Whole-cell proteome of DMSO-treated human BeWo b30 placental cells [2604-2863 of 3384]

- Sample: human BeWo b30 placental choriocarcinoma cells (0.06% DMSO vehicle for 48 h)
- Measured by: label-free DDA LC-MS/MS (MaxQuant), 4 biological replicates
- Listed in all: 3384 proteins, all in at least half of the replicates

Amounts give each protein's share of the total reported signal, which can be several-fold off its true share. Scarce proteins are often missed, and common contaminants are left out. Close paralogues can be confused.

{"rank": 2604, "symbol": "IFT27", "protein": "Intraflagellar transport protein 27 homolog", "share (ppm)": 10}
{"rank": 2605, "symbol": "RAD21", "protein": "Double-strand-break repair protein rad21 homolog", "share (ppm)": 10}
{"rank": 2606, "symbol": "MARS1", "protein": "Methionine--tRNA ligase, cytoplasmic", "share (ppm)": 10}
{"rank": 2607, "symbol": "EIF3D", "protein": "Eukaryotic translation initiation factor 3 subunit D", "share (ppm)": 10}
{"rank": 2608, "symbol": "CREM", "protein": "cAMP-responsive element modulator", "share (ppm)": 10}
{"rank": 2609, "symbol": "DLG3", "protein": "Disks large homolog 3", "share (ppm)": 10}
{"rank": 2610, "symbol": "NCOA6", "protein": "Nuclear receptor coactivator 6", "share (ppm)": 9.9}
{"rank": 2611, "symbol": "DKC1", "protein": "H/ACA ribonucleoprotein complex subunit DKC1", "share (ppm)": 9.9}
{"rank": 2612, "symbol": "NMRAL1", "protein": "NmrA-like family domain-containing protein 1", "share (ppm)": 9.9}
{"rank": 2613, "symbol": "DDX20", "protein": "Probable ATP-dependent RNA helicase DDX20", "share (ppm)": 9.9}
{"rank": 2614, "symbol": "VPS28", "protein": "Vacuolar protein sorting-associated protein 28 homolog", "share (ppm)": 9.9}
{"rank": 2615, "symbol": "PICALM", "protein": "Phosphatidylinositol-binding clathrin assembly protein", "share (ppm)": 9.9}
{"rank": 2616, "symbol": "UBAC1", "protein": "Ubiquitin-associated domain-containing protein 1", "share (ppm)": 9.9}
{"rank": 2617, "symbol": "SUPT16H", "protein": "FACT complex subunit SPT16", "share (ppm)": 9.8}
{"rank": 2618, "symbol": "UBA6", "protein": "Ubiquitin-like modifier-activating enzyme 6", "share (ppm)": 9.8}
{"rank": 2619, "symbol": "MRPL14", "protein": "Large ribosomal subunit protein uL14m", "share (ppm)": 9.8}
{"rank": 2620, "symbol": "MZT1", "protein": "Mitotic-spindle organizing protein 1", "share (ppm)": 9.8}
{"rank": 2621, "symbol": "SMARCA4", "protein": "SWI/SNF-related matrix-associated actin-dependent regulator of chromatin subfamily A member 4", "share (ppm)": 9.8}
{"rank": 2622, "symbol": "EHD1", "protein": "EH domain-containing protein 1", "share (ppm)": 9.8}
{"rank": 2623, "symbol": "CRTC1", "protein": "CREB-regulated transcription coactivator 1", "share (ppm)": 9.8}
{"rank": 2624, "symbol": "ATP6V1C2", "protein": "V-type proton ATPase subunit C 2", "share (ppm)": 9.7}
{"rank": 2625, "symbol": "HP1BP3", "protein": "Heterochromatin protein 1-binding protein 3", "share (ppm)": 9.7}
{"rank": 2626, "symbol": "OPA1", "protein": "Dynamin-like GTPase OPA1, mitochondrial", "share (ppm)": 9.7}
{"rank": 2627, "symbol": "FLOT2", "protein": "Flotillin-2", "share (ppm)": 9.7}
{"rank": 2628, "symbol": "RPS19BP1", "protein": "Active regulator of SIRT1", "share (ppm)": 9.7}
{"rank": 2629, "symbol": "ATG4B", "protein": "Cysteine protease ATG4B", "share (ppm)": 9.7}
{"rank": 2630, "symbol": "MCAM", "protein": "Cell surface glycoprotein MUC18", "share (ppm)": 9.6}
{"rank": 2631, "symbol": "ECPAS", "protein": "Proteasome adapter and scaffold protein ECM29", "share (ppm)": 9.6}
{"rank": 2632, "symbol": "SLK", "protein": "STE20-like serine/threonine-protein kinase", "share (ppm)": 9.6}
{"rank": 2633, "symbol": "ARFIP2", "protein": "Arfaptin-2", "share (ppm)": 9.6}
{"rank": 2634, "symbol": "CPNE1", "protein": "Copine-1", "share (ppm)": 9.6}
{"rank": 2635, "symbol": "MYOF", "protein": "Myoferlin", "share (ppm)": 9.6}
{"rank": 2636, "symbol": "USF2", "protein": "Upstream stimulatory factor 2", "share (ppm)": 9.6}
{"rank": 2637, "symbol": "MARK2", "protein": "Serine/threonine-protein kinase MARK2", "share (ppm)": 9.5}
{"rank": 2638, "symbol": "SLC9A1", "protein": "Sodium/hydrogen exchanger 1", "share (ppm)": 9.5}
{"rank": 2639, "symbol": "SPR", "protein": "Sepiapterin reductase", "share (ppm)": 9.5}
{"rank": 2640, "symbol": "GTF3C5", "protein": "General transcription factor 3C polypeptide 5", "share (ppm)": 9.5}
{"rank": 2641, "symbol": "PARG", "protein": "Poly(ADP-ribose) glycohydrolase", "share (ppm)": 9.5}
{"rank": 2642, "symbol": "TSG101", "protein": "Tumor susceptibility gene 101 protein", "share (ppm)": 9.4}
{"rank": 2643, "symbol": "ATP5F1C", "protein": "ATP synthase F(1) complex subunit gamma, mitochondrial", "share (ppm)": 9.4}
{"rank": 2644, "symbol": "ATXN3", "protein": "Ataxin-3", "share (ppm)": 9.4}
{"rank": 2645, "symbol": "TRIOBP", "protein": "TRIO and F-actin-binding protein", "share (ppm)": 9.4}
{"rank": 2646, "symbol": "ELOA", "protein": "Elongin-A", "share (ppm)": 9.4}
{"rank": 2647, "symbol": "HEBP1", "protein": "Heme-binding protein 1", "share (ppm)": 9.4}
{"rank": 2648, "symbol": "NSMCE4A", "protein": "Non-structural maintenance of chromosomes element 4 homolog A", "share (ppm)": 9.4}
{"rank": 2649, "symbol": "POLB", "protein": "DNA polymerase beta", "share (ppm)": 9.4}
{"rank": 2650, "symbol": "CD63", "protein": "CD63 antigen", "share (ppm)": 9.4}
{"rank": 2651, "symbol": "DCK", "protein": "Deoxycytidine kinase", "share (ppm)": 9.4}
{"rank": 2652, "symbol": "OTUD5", "protein": "OTU domain-containing protein 5", "share (ppm)": 9.3}
{"rank": 2653, "symbol": "H2BC26", "protein": "Histone H2B type 3-B", "share (ppm)": 9.3}
{"rank": 2654, "symbol": "MTX2", "protein": "Metaxin-2", "share (ppm)": 9.3}
{"rank": 2655, "symbol": "KLRG2", "protein": "Killer cell lectin-like receptor subfamily G member 2", "share (ppm)": 9.3}
{"rank": 2656, "symbol": "FAF2", "protein": "FAS-associated factor 2", "share (ppm)": 9.3}
{"rank": 2657, "symbol": "GMEB2", "protein": "Glucocorticoid modulatory element-binding protein 2", "share (ppm)": 9.2}
{"rank": 2658, "symbol": "DUS3L", "protein": "tRNA-dihydrouridine(47) synthase [NAD(P)(+)]-like", "share (ppm)": 9.2}
{"rank": 2659, "symbol": "WBP2", "protein": "WW domain-binding protein 2", "share (ppm)": 9.2}
{"rank": 2660, "symbol": "COPS3", "protein": "COP9 signalosome complex subunit 3", "share (ppm)": 9.2}
{"rank": 2661, "symbol": "PBRM1", "protein": "Protein polybromo-1", "share (ppm)": 9.2}
{"rank": 2662, "symbol": "COMMD10", "protein": "COMM domain-containing protein 10", "share (ppm)": 9.2}
{"rank": 2663, "symbol": "HSP90AA4P", "protein": "Putative heat shock protein HSP 90-alpha A4", "share (ppm)": 9.1}
{"rank": 2664, "symbol": "LARP4B", "protein": "La-related protein 4B", "share (ppm)": 9.1}
{"rank": 2665, "symbol": "NDUFC1", "protein": "NADH dehydrogenase [ubiquinone] 1 subunit C1, mitochondrial", "share (ppm)": 9.1}
{"rank": 2666, "symbol": "CDCA2", "protein": "Cell division cycle-associated protein 2", "share (ppm)": 9.1}
{"rank": 2667, "symbol": "MED20", "protein": "Mediator of RNA polymerase II transcription subunit 20", "share (ppm)": 9.1}
{"rank": 2668, "symbol": "AKAP5", "protein": "A-kinase anchor protein 5", "share (ppm)": 9.1}
{"rank": 2669, "symbol": "SLX9", "protein": "Ribosome biogenesis protein SLX9 homolog", "share (ppm)": 9.1}
{"rank": 2670, "symbol": "NUDT3", "protein": "Diphosphoinositol polyphosphate phosphohydrolase 1", "share (ppm)": 9.1}
{"rank": 2671, "symbol": "GATD1", "protein": "Glutamine amidotransferase-like class 1 domain-containing protein 1", "share (ppm)": 9}
{"rank": 2672, "symbol": "NFATC2", "protein": "Nuclear factor of activated T-cells, cytoplasmic 2", "share (ppm)": 9}
{"rank": 2673, "symbol": "PPP3CA", "protein": "Protein phosphatase 3 catalytic subunit alpha", "share (ppm)": 9}
{"rank": 2674, "symbol": "SETD2", "protein": "Histone-lysine N-methyltransferase SETD2", "share (ppm)": 9}
{"rank": 2675, "symbol": "AFF4", "protein": "AF4/FMR2 family member 4", "share (ppm)": 8.9}
{"rank": 2676, "symbol": "DHX16", "protein": "Pre-mRNA-splicing factor ATP-dependent RNA helicase DHX16", "share (ppm)": 8.9}
{"rank": 2677, "symbol": "OTUD4", "protein": "OTU domain-containing protein 4", "share (ppm)": 8.9}
{"rank": 2678, "symbol": "ACAT2", "protein": "Acetyl-CoA acetyltransferase, cytosolic", "share (ppm)": 8.9}
{"rank": 2679, "symbol": "TPRN", "protein": "Taperin", "share (ppm)": 8.9}
{"rank": 2680, "symbol": "NSDHL", "protein": "Sterol-4-alpha-carboxylate 3-dehydrogenase, decarboxylating", "share (ppm)": 8.9}
{"rank": 2681, "symbol": "EXOSC7", "protein": "Exosome complex component RRP42", "share (ppm)": 8.8}
{"rank": 2682, "symbol": "RNASEH2A", "protein": "Ribonuclease H2 subunit A", "share (ppm)": 8.8}
{"rank": 2683, "symbol": "HTRA2", "protein": "Serine protease HTRA2, mitochondrial", "share (ppm)": 8.8}
{"rank": 2684, "symbol": "ARID1B", "protein": "AT-rich interactive domain-containing protein 1B", "share (ppm)": 8.7}
{"rank": 2685, "symbol": "AGRN", "protein": "Agrin", "share (ppm)": 8.7}
{"rank": 2686, "symbol": "ECHDC1", "protein": "Ethylmalonyl-CoA decarboxylase", "share (ppm)": 8.7}
{"rank": 2687, "symbol": "CENPK", "protein": "Centromere protein K", "share (ppm)": 8.7}
{"rank": 2688, "symbol": "RPL28", "protein": "Large ribosomal subunit protein eL28", "share (ppm)": 8.7}
{"rank": 2689, "symbol": "MRPS18C", "protein": "Small ribosomal subunit protein bS18m", "share (ppm)": 8.6}
{"rank": 2690, "symbol": "SETD3", "protein": "Actin-histidine N-methyltransferase", "share (ppm)": 8.6}
{"rank": 2691, "symbol": "MEMO1", "protein": "Protein MEMO1", "share (ppm)": 8.6}
{"rank": 2692, "symbol": "NAA38", "protein": "N-alpha-acetyltransferase 38, NatC auxiliary subunit", "share (ppm)": 8.5}
{"rank": 2693, "symbol": "DES", "protein": "Desmin", "share (ppm)": 8.5}
{"rank": 2694, "symbol": "EMC2", "protein": "ER membrane protein complex subunit 2", "share (ppm)": 8.5}
{"rank": 2695, "symbol": "DNAJB14", "protein": "DnaJ homolog subfamily B member 14", "share (ppm)": 8.5}
{"rank": 2696, "symbol": "PATL1", "protein": "Protein PAT1 homolog 1", "share (ppm)": 8.5}
{"rank": 2697, "symbol": "RBM4B", "protein": "RNA-binding protein 4B", "share (ppm)": 8.5}
{"rank": 2698, "symbol": "UMPS", "protein": "Uridine 5'-monophosphate synthase", "share (ppm)": 8.4}
{"rank": 2699, "symbol": "ARL6IP5", "protein": "PRA1 family protein 3", "share (ppm)": 8.4}
{"rank": 2700, "symbol": "INPPL1", "protein": "Phosphatidylinositol 3,4,5-trisphosphate 5-phosphatase 2", "share (ppm)": 8.4}
{"rank": 2701, "symbol": "TRAPPC8", "protein": "Trafficking protein particle complex subunit 8", "share (ppm)": 8.4}
{"rank": 2702, "symbol": "RNF220", "protein": "E3 ubiquitin-protein ligase RNF220", "share (ppm)": 8.4}
{"rank": 2703, "symbol": "SPOUT1", "protein": "28S rRNA (uridine-N(3))-methyltransferase", "share (ppm)": 8.4}
{"rank": 2704, "symbol": "PRPF31", "protein": "U4/U6 small nuclear ribonucleoprotein Prp31", "share (ppm)": 8.4}
{"rank": 2705, "symbol": "NAV1", "protein": "Neuron navigator 1", "share (ppm)": 8.4}
{"rank": 2706, "symbol": "NEXN", "protein": "Nexilin", "share (ppm)": 8.4}
{"rank": 2707, "symbol": "STAU2", "protein": "Double-stranded RNA-binding protein Staufen homolog 2", "share (ppm)": 8.4}
{"rank": 2708, "symbol": "CD44", "protein": "CD44 antigen", "share (ppm)": 8.4}
{"rank": 2709, "symbol": "ARSB", "protein": "Arylsulfatase B", "share (ppm)": 8.3}
{"rank": 2710, "symbol": "BLOC1S2", "protein": "Biogenesis of lysosome-related organelles complex 1 subunit 2", "share (ppm)": 8.3}
{"rank": 2711, "symbol": "PIR", "protein": "Pirin", "share (ppm)": 8.3}
{"rank": 2712, "symbol": "MYDGF", "protein": "Myeloid-derived growth factor", "share (ppm)": 8.3}
{"rank": 2713, "symbol": "KIF11", "protein": "Kinesin-like protein KIF11", "share (ppm)": 8.3}
{"rank": 2714, "symbol": "NENF", "protein": "Neudesin", "share (ppm)": 8.3}
{"rank": 2715, "symbol": "SDHAF4", "protein": "Succinate dehydrogenase assembly factor 4, mitochondrial", "share (ppm)": 8.3}
{"rank": 2716, "symbol": "TIA1", "protein": "Cytotoxic granule associated RNA binding protein TIA1", "share (ppm)": 8.2}
{"rank": 2717, "symbol": "TRRAP", "protein": "Transformation/transcription domain-associated protein", "share (ppm)": 8.2}
{"rank": 2718, "symbol": "TNIP1", "protein": "TNFAIP3-interacting protein 1", "share (ppm)": 8.2}
{"rank": 2719, "symbol": "PPP1R12C", "protein": "Protein phosphatase 1 regulatory subunit 12C", "share (ppm)": 8.1}
{"rank": 2720, "symbol": "CPSF7", "protein": "Cleavage and polyadenylation specificity factor subunit 7", "share (ppm)": 8.1}
{"rank": 2721, "symbol": "VAT1", "protein": "Synaptic vesicle membrane protein VAT-1 homolog", "share (ppm)": 8.1}
{"rank": 2722, "symbol": "ADD1", "protein": "Alpha-adducin", "share (ppm)": 8.1}
{"rank": 2723, "symbol": "PHF6", "protein": "PHD finger protein 6", "share (ppm)": 8.1}
{"rank": 2724, "symbol": "ATP6V1C1", "protein": "V-type proton ATPase subunit C 1", "share (ppm)": 8.1}
{"rank": 2725, "symbol": "SPDL1", "protein": "Protein Spindly", "share (ppm)": 8}
{"rank": 2726, "symbol": "PATJ", "protein": "InaD-like protein", "share (ppm)": 8}
{"rank": 2727, "symbol": "VGLL4", "protein": "Transcription cofactor vestigial-like protein 4", "share (ppm)": 8}
{"rank": 2728, "symbol": "EXO1", "protein": "Exonuclease 1", "share (ppm)": 8}
{"rank": 2729, "symbol": "RASSF8", "protein": "Ras association domain-containing protein 8", "share (ppm)": 8}
{"rank": 2730, "symbol": "SCAF1", "protein": "Splicing factor, arginine/serine-rich 19", "share (ppm)": 8}
{"rank": 2731, "symbol": "PPAT", "protein": "Amidophosphoribosyltransferase", "share (ppm)": 8}
{"rank": 2732, "symbol": "CENPH", "protein": "Centromere protein H", "share (ppm)": 7.9}
{"rank": 2733, "symbol": "F3", "protein": "Tissue factor", "share (ppm)": 7.9}
{"rank": 2734, "symbol": "PSMB5", "protein": "Proteasome subunit beta type-5", "share (ppm)": 7.9}
{"rank": 2735, "symbol": "PTPA", "protein": "Serine/threonine-protein phosphatase 2A activator", "share (ppm)": 7.9}
{"rank": 2736, "symbol": "PPFIBP2", "protein": "Liprin-beta-2", "share (ppm)": 7.9}
{"rank": 2737, "symbol": "CMIP", "protein": "C-Maf-inducing protein", "share (ppm)": 7.9}
{"rank": 2738, "symbol": "SH2D4A", "protein": "SH2 domain-containing protein 4A", "share (ppm)": 7.9}
{"rank": 2739, "symbol": "PRMT1", "protein": "Protein arginine N-methyltransferase 1", "share (ppm)": 7.9}
{"rank": 2740, "symbol": "DLG5", "protein": "Disks large homolog 5", "share (ppm)": 7.9}
{"rank": 2741, "symbol": "WASH3P", "protein": "Putative WAS protein family homolog 3", "share (ppm)": 7.9}
{"rank": 2742, "symbol": "BAG5", "protein": "BAG family molecular chaperone regulator 5", "share (ppm)": 7.9}
{"rank": 2743, "symbol": "RIMOC1", "protein": "RAB7A-interacting MON1-CCZ1 complex subunit 1", "share (ppm)": 7.9}
{"rank": 2744, "symbol": "GALM", "protein": "Galactose mutarotase", "share (ppm)": 7.8}
{"rank": 2745, "symbol": "ATF2", "protein": "Cyclic AMP-dependent transcription factor ATF-2", "share (ppm)": 7.8}
{"rank": 2746, "symbol": "TRAF3IP3", "protein": "TRAF3-interacting JNK-activating modulator", "share (ppm)": 7.8}
{"rank": 2747, "symbol": "CNOT7", "protein": "CCR4-NOT transcription complex subunit 7", "share (ppm)": 7.8}
{"rank": 2748, "symbol": "UTP18", "protein": "U3 small nucleolar RNA-associated protein 18 homolog", "share (ppm)": 7.8}
{"rank": 2749, "symbol": "IMPA2", "protein": "Inositol monophosphatase 2", "share (ppm)": 7.8}
{"rank": 2750, "symbol": "ABHD14B", "protein": "Putative protein-lysine deacylase ABHD14B", "share (ppm)": 7.8}
{"rank": 2751, "symbol": "DHX38", "protein": "Pre-mRNA-splicing factor ATP-dependent RNA helicase PRP16", "share (ppm)": 7.8}
{"rank": 2752, "symbol": "NGRN", "protein": "Neugrin", "share (ppm)": 7.8}
{"rank": 2753, "symbol": "BCAR1", "protein": "Breast cancer anti-estrogen resistance protein 1", "share (ppm)": 7.7}
{"rank": 2754, "symbol": "RCN3", "protein": "Reticulocalbin-3", "share (ppm)": 7.7}
{"rank": 2755, "symbol": "SEC24C", "protein": "Protein transport protein Sec24C", "share (ppm)": 7.7}
{"rank": 2756, "symbol": "CDK13", "protein": "Cyclin-dependent kinase 13", "share (ppm)": 7.7}
{"rank": 2757, "symbol": "SMARCC2", "protein": "SWI/SNF complex subunit SMARCC2", "share (ppm)": 7.7}
{"rank": 2758, "symbol": "CARMIL1", "protein": "F-actin-uncapping protein LRRC16A", "share (ppm)": 7.7}
{"rank": 2759, "symbol": "MED28", "protein": "Mediator of RNA polymerase II transcription subunit 28", "share (ppm)": 7.7}
{"rank": 2760, "symbol": "KNL1", "protein": "Outer kinetochore KNL1 complex subunit KNL1", "share (ppm)": 7.7}
{"rank": 2761, "symbol": "ARHGEF2", "protein": "Rho guanine nucleotide exchange factor 2", "share (ppm)": 7.7}
{"rank": 2762, "symbol": "NAF1", "protein": "H/ACA ribonucleoprotein complex non-core subunit NAF1", "share (ppm)": 7.6}
{"rank": 2763, "symbol": "MRM3", "protein": "rRNA methyltransferase 3, mitochondrial", "share (ppm)": 7.6}
{"rank": 2764, "symbol": "CENPU", "protein": "Centromere protein U", "share (ppm)": 7.6}
{"rank": 2765, "symbol": "EFNA1", "protein": "Ephrin-A1", "share (ppm)": 7.6}
{"rank": 2766, "symbol": "RIOK1", "protein": "Serine/threonine-protein kinase RIO1", "share (ppm)": 7.6}
{"rank": 2767, "symbol": "PRR15", "protein": "Proline-rich protein 15", "share (ppm)": 7.6}
{"rank": 2768, "symbol": "C1orf50", "protein": "Uncharacterized protein C1orf50", "share (ppm)": 7.5}
{"rank": 2769, "symbol": "HMG20B", "protein": "SWI/SNF-related matrix-associated actin-dependent regulator of chromatin subfamily E member 1-related", "share (ppm)": 7.5}
{"rank": 2770, "symbol": "PAXIP1", "protein": "PAX-interacting protein 1", "share (ppm)": 7.5}
{"rank": 2771, "symbol": "NRBF2", "protein": "Nuclear receptor-binding factor 2", "share (ppm)": 7.5}
{"rank": 2772, "symbol": "MEX3C", "protein": "RNA-binding E3 ubiquitin-protein ligase MEX3C", "share (ppm)": 7.5}
{"rank": 2773, "symbol": "FAM162A", "protein": "Protein FAM162A", "share (ppm)": 7.5}
{"rank": 2774, "symbol": "SGO2", "protein": "Shugoshin 2", "share (ppm)": 7.5}
{"rank": 2775, "symbol": "CROCC2", "protein": "Ciliary rootlet coiled-coil protein 2", "share (ppm)": 7.5}
{"rank": 2776, "symbol": "NUMB", "protein": "Protein numb homolog", "share (ppm)": 7.5}
{"rank": 2777, "symbol": "GTF2E1", "protein": "General transcription factor IIE subunit 1", "share (ppm)": 7.5}
{"rank": 2778, "symbol": "ANKLE2", "protein": "Ankyrin repeat and LEM domain-containing protein 2", "share (ppm)": 7.5}
{"rank": 2779, "symbol": "MTHFS", "protein": "5-formyltetrahydrofolate cyclo-ligase", "share (ppm)": 7.5}
{"rank": 2780, "symbol": "BORCS6", "protein": "BLOC-1-related complex subunit 6", "share (ppm)": 7.4}
{"rank": 2781, "symbol": "COBL", "protein": "Protein cordon-bleu", "share (ppm)": 7.4}
{"rank": 2782, "symbol": "CYB5R1", "protein": "NADH-cytochrome b5 reductase 1", "share (ppm)": 7.4}
{"rank": 2783, "symbol": "LENG1", "protein": "Leukocyte receptor cluster member 1", "share (ppm)": 7.4}
{"rank": 2784, "symbol": "FRG1", "protein": "Protein FRG1", "share (ppm)": 7.4}
{"rank": 2785, "symbol": "EDEM3", "protein": "ER degradation-enhancing alpha-mannosidase-like protein 3", "share (ppm)": 7.4}
{"rank": 2786, "symbol": "DMAP1", "protein": "DNA methyltransferase 1-associated protein 1", "share (ppm)": 7.4}
{"rank": 2787, "symbol": "KIDINS220", "protein": "Kinase D-interacting substrate of 220 kDa", "share (ppm)": 7.4}
{"rank": 2788, "symbol": "NRF1", "protein": "Nuclear respiratory factor 1", "share (ppm)": 7.3}
{"rank": 2789, "symbol": "APOL2", "protein": "Apolipoprotein L2", "share (ppm)": 7.3}
{"rank": 2790, "symbol": "HAT1", "protein": "Histone acetyltransferase type B catalytic subunit", "share (ppm)": 7.3}
{"rank": 2791, "symbol": "PDS5B", "protein": "Sister chromatid cohesion protein PDS5 homolog B", "share (ppm)": 7.3}
{"rank": 2792, "symbol": "ZFP91", "protein": "E3 ubiquitin-protein ligase ZFP91", "share (ppm)": 7.3}
{"rank": 2793, "symbol": "SLC39A10", "protein": "Zinc transporter ZIP10", "share (ppm)": 7.2}
{"rank": 2794, "symbol": "AIFM1", "protein": "Apoptosis-inducing factor 1, mitochondrial", "share (ppm)": 7.2}
{"rank": 2795, "symbol": "NSMCE2", "protein": "E3 SUMO-protein ligase NSE2", "share (ppm)": 7.2}
{"rank": 2796, "symbol": "NOP10", "protein": "H/ACA ribonucleoprotein complex subunit 3", "share (ppm)": 7.2}
{"rank": 2797, "symbol": "FAM133B", "protein": "Protein FAM133B", "share (ppm)": 7.1}
{"rank": 2798, "symbol": "TFDP1", "protein": "Transcription factor Dp-1", "share (ppm)": 7.1}
{"rank": 2799, "symbol": "MYEF2", "protein": "Myelin expression factor 2", "share (ppm)": 7.1}
{"rank": 2800, "symbol": "NCOA1", "protein": "Nuclear receptor coactivator 1", "share (ppm)": 7.1}
{"rank": 2801, "symbol": "MRPS14", "protein": "Small ribosomal subunit protein uS14m", "share (ppm)": 7.1}
{"rank": 2802, "symbol": "RAB10", "protein": "Ras-related protein Rab-10", "share (ppm)": 7.1}
{"rank": 2803, "symbol": "SUCLA2", "protein": "Succinate--CoA ligase [ADP-forming] subunit beta, mitochondrial", "share (ppm)": 7.1}
{"rank": 2804, "symbol": "CRYZ", "protein": "Quinone oxidoreductase", "share (ppm)": 7.1}
{"rank": 2805, "symbol": "EIF3L", "protein": "Eukaryotic translation initiation factor 3 subunit L", "share (ppm)": 7.1}
{"rank": 2806, "symbol": "GIT2", "protein": "ARF GTPase-activating protein GIT2", "share (ppm)": 7.1}
{"rank": 2807, "symbol": "PELP1", "protein": "Proline-, glutamic acid- and leucine-rich protein 1", "share (ppm)": 7}
{"rank": 2808, "symbol": "MLEC", "protein": "Malectin", "share (ppm)": 7}
{"rank": 2809, "symbol": "ZNF143", "protein": "Zinc finger protein 143", "share (ppm)": 7}
{"rank": 2810, "symbol": "BORCS7", "protein": "BLOC-1-related complex subunit 7", "share (ppm)": 7}
{"rank": 2811, "symbol": "VPS37A", "protein": "Vacuolar protein sorting-associated protein 37A", "share (ppm)": 7}
{"rank": 2812, "symbol": "BYSL", "protein": "Bystin", "share (ppm)": 7}
{"rank": 2813, "symbol": "GAB2", "protein": "GRB2-associated-binding protein 2", "share (ppm)": 7}
{"rank": 2814, "symbol": "SP100", "protein": "Nuclear autoantigen Sp-100", "share (ppm)": 7}
{"rank": 2815, "symbol": "GOLIM4", "protein": "Golgi integral membrane protein 4", "share (ppm)": 6.9}
{"rank": 2816, "symbol": "NUDCD3", "protein": "NudC domain-containing protein 3", "share (ppm)": 6.9}
{"rank": 2817, "symbol": "MIEF1", "protein": "Mitochondrial ribosome and complex I assembly factor AltMIEF1", "share (ppm)": 6.9}
{"rank": 2818, "symbol": "RHOB", "protein": "Rho-related GTP-binding protein RhoB", "share (ppm)": 6.9}
{"rank": 2819, "symbol": "CDC73", "protein": "Parafibromin", "share (ppm)": 6.9}
{"rank": 2820, "symbol": "ARK2N", "protein": "Protein ARK2N", "share (ppm)": 6.9}
{"rank": 2821, "symbol": "BUB1B", "protein": "Mitotic checkpoint serine/threonine-protein kinase BUB1 beta", "share (ppm)": 6.9}
{"rank": 2822, "symbol": "SKA3", "protein": "Spindle and kinetochore-associated protein 3", "share (ppm)": 6.9}
{"rank": 2823, "symbol": "IARS1", "protein": "Isoleucine--tRNA ligase, cytoplasmic", "share (ppm)": 6.9}
{"rank": 2824, "symbol": "EBAG9", "protein": "Receptor-binding cancer antigen expressed on SiSo cells", "share (ppm)": 6.9}
{"rank": 2825, "symbol": "RAD51AP1", "protein": "RAD51-associated protein 1", "share (ppm)": 6.9}
{"rank": 2826, "symbol": "KIAA0319L", "protein": "Dyslexia-associated protein KIAA0319-like protein", "share (ppm)": 6.9}
{"rank": 2827, "symbol": "LIN52", "protein": "Protein lin-52 homolog", "share (ppm)": 6.8}
{"rank": 2828, "symbol": "FIGNL2", "protein": "Fidgetin-like protein 2", "share (ppm)": 6.8}
{"rank": 2829, "symbol": "RNMT", "protein": "mRNA cap guanine-N(7) methyltransferase", "share (ppm)": 6.8}
{"rank": 2830, "symbol": "PSMB3", "protein": "Proteasome subunit beta type-3", "share (ppm)": 6.8}
{"rank": 2831, "symbol": "RAD18", "protein": "E3 ubiquitin-protein ligase RAD18", "share (ppm)": 6.8}
{"rank": 2832, "symbol": "NEDD1", "protein": "Protein NEDD1", "share (ppm)": 6.8}
{"rank": 2833, "symbol": "ATP5MG", "protein": "ATP synthase F(0) complex subunit g, mitochondrial", "share (ppm)": 6.8}
{"rank": 2834, "symbol": "BAZ1A", "protein": "Bromodomain adjacent to zinc finger domain protein 1A", "share (ppm)": 6.7}
{"rank": 2835, "symbol": "RFK", "protein": "Riboflavin kinase", "share (ppm)": 6.7}
{"rank": 2836, "symbol": "ARPC1A", "protein": "Actin-related protein 2/3 complex subunit 1A", "share (ppm)": 6.7}
{"rank": 2837, "symbol": "ABI2", "protein": "Abl interactor 2", "share (ppm)": 6.7}
{"rank": 2838, "symbol": "HSPG2", "protein": "Basement membrane-specific heparan sulfate proteoglycan core protein", "share (ppm)": 6.7}
{"rank": 2839, "symbol": "ZNF292", "protein": "Zinc finger protein 292", "share (ppm)": 6.7}
{"rank": 2840, "symbol": "RANGRF", "protein": "Ran guanine nucleotide release factor", "share (ppm)": 6.7}
{"rank": 2841, "symbol": "RMND5A", "protein": "E3 ubiquitin-protein transferase RMND5A", "share (ppm)": 6.7}
{"rank": 2842, "symbol": "PPIC", "protein": "Peptidyl-prolyl cis-trans isomerase C", "share (ppm)": 6.6}
{"rank": 2843, "symbol": "THOC1", "protein": "THO complex subunit 1", "share (ppm)": 6.6}
{"rank": 2844, "symbol": "EAF1", "protein": "ELL-associated factor 1", "share (ppm)": 6.6}
{"rank": 2845, "symbol": "FOSL2", "protein": "Fos-related antigen 2", "share (ppm)": 6.6}
{"rank": 2846, "symbol": "APPL1", "protein": "DCC-interacting protein 13-alpha", "share (ppm)": 6.6}
{"rank": 2847, "symbol": "ASF1A", "protein": "Histone chaperone ASF1A", "share (ppm)": 6.6}
{"rank": 2848, "symbol": "EIF2B2", "protein": "Translation initiation factor eIF2B subunit beta", "share (ppm)": 6.6}
{"rank": 2849, "symbol": "RNF25", "protein": "E3 ubiquitin-protein ligase RNF25", "share (ppm)": 6.6}
{"rank": 2850, "symbol": "TSC22D4", "protein": "TSC22 domain family protein 4", "share (ppm)": 6.6}
{"rank": 2851, "symbol": "MACF1", "protein": "Microtubule-actin cross-linking factor 1, isoforms 1/2/3/4/5", "share (ppm)": 6.6}
{"rank": 2852, "symbol": "PANK4", "protein": "4'-phosphopantetheine phosphatase", "share (ppm)": 6.6}
{"rank": 2853, "symbol": "B4GALT1", "protein": "Beta-1,4-galactosyltransferase 1", "share (ppm)": 6.6}
{"rank": 2854, "symbol": "XIAP", "protein": "E3 ubiquitin-protein ligase XIAP", "share (ppm)": 6.6}
{"rank": 2855, "symbol": "TRIM24", "protein": "Transcription intermediary factor 1-alpha", "share (ppm)": 6.5}
{"rank": 2856, "symbol": "WASHC3", "protein": "WASH complex subunit 3", "share (ppm)": 6.5}
{"rank": 2857, "symbol": "PPME1", "protein": "Protein phosphatase methylesterase 1", "share (ppm)": 6.5}
{"rank": 2858, "symbol": "CASC3", "protein": "Protein CASC3", "share (ppm)": 6.5}
{"rank": 2859, "symbol": "C11orf68", "protein": "UPF0696 protein C11orf68", "share (ppm)": 6.5}
{"rank": 2860, "symbol": "NUP155", "protein": "Nuclear pore complex protein Nup155", "share (ppm)": 6.5}
{"rank": 2861, "symbol": "KAT8", "protein": "Histone acetyltransferase KAT8", "share (ppm)": 6.5}
{"rank": 2862, "symbol": "AP2A1", "protein": "AP-2 complex subunit alpha-1", "share (ppm)": 6.5}
{"rank": 2863, "symbol": "EAPP", "protein": "E2F-associated phosphoprotein", "share (ppm)": 6.5}